== Fecal metabolites of male Swiss Webster mice mono-colonized with Bacteroides thetaiotaomicron ==

Germ-free male Swiss Webster mice were given a single human gut bacterium, Bacteroides thetaiotaomicron VPI 5482, by oral gavage and kept on standard chow for four weeks before feces were collected. B. thetaiotaomicron is a prominent gut Bacteroides known for breaking down dietary and host glycans, including mucin. Metabolites were assigned by matching retention time and mass to authentic standards.

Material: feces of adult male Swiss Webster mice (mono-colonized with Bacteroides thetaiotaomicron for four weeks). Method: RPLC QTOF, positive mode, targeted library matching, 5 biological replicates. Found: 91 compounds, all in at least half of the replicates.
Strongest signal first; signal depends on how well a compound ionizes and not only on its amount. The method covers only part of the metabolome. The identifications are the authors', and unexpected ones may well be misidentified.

rank,compound
1,Choline
2,Creatinine
3,Glutamic acid or N-Methyl-aspartic acid
4,Proline
5,Phenylalanine
6,Leucine or Norleucine
7,Allo-isoleucine or Isoleucine
8,Creatine
9,Tyrosine
10,N-Acetylneuraminic acid
11,Arginine
12,Methionine
13,Glutamine
14,Tryptophan
15,N-Acetyllysine
16,1-Aminocyclopropane-1-carboxylic acid
17,Nicotinamide
18,Lysine
19,Spermidine
20,Galactitol or Mannitol
21,Aspartic acid
22,Betaine
23,Serine
24,Urocanic acid
25,Inosine
26,Allantoin
27,Glycerophosphocholine
28,2-Aminoadipic acid
29,N-Acetylasparagine
30,Histidine
31,N-Acetylmethionine
32,Pipecolic acid
33,CAR 12:0
34,CAR 3:0
35,Cytidine
36,4-Guanidinobutanoic acid
37,"N6,N6,N6-Trimethyllysine"
38,Homocitrulline
39,Rhamnose or Fucose
40,Pyroglutamic acid
41,Hexosamine
42,Guanosine
43,Acetylcarnitine
44,Amino(4-hydroxycyclohexyl)acetic acid
45,1-Methylnicotinamide
46,Deoxycytidine
47,N-Acetylputrescine
48,Uracil
49,Trigonelline
50,Carnitine
51,Gluconolactone or Gulonic acid gamma-lactone
52,Erythritol or Threitol
53,Arabitol or Xylitol
54,Thymine
55,Xanthurenic acid
56,Taurine
57,Pyridoxamine
58,Adenine
59,Uridine
60,CAR 10:0
61,2-Aminophenol
62,Hexose
63,5-Hydroxytryptophan
64,S-Adenosylhomocysteine
65,Adenosine
66,Palmitic acid
67,Azelaic acid
68,Cinnamoylglycine
69,4-Pyridoxic acid
70,Agmatine
71,Suberic acid
72,Isovalerylglycine
73,5'-Methylthioadenosine
74,4-Aminobutyric acid
75,Lumichrome
76,CAR 8:0
77,5-Hydroxylysine
78,Aspartyl-phenylalanine
79,N-Acetylglutamic acid
80,Nicotinamide mononucleotide
81,Thymidine
82,Coproporphyrin III
83,Ornithine
84,Ferulic acid
85,4-Hydroxyphenylacetic acid
86,Indole-3-butyric acid
87,Methyl indole-3-acetate
88,1-Methyladenosine
89,Cystine
90,Pentadecanoic acid
91,Hippuric acid

Choline, creatinine and free amino acids dominate. N-acetylneuraminic acid (sialic acid) ranks fairly high, which fits a microbe that can cleave sialic acid from host mucin glycans.